# BT_0754, SusC homolog, Bacteroides thetaiotaomicron

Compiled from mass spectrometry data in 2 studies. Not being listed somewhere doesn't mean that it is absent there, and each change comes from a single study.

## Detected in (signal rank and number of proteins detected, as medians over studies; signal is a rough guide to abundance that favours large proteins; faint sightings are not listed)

• cultured cells  #1300 of 2200 (1 study)

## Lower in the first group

• outer membrane vesicles from cultures of Bacteroides thetaiotaomicron VPI-5482; glucose-6-phosphate dehydrogenase (BT1221) deletion vs wild type: 2.8× (n=5)
• whole cells of Bacteroides thetaiotaomicron VPI-5482; rokA deletion in ppGpp0 background vs ppGpp0 alone: 2.8× (n=6)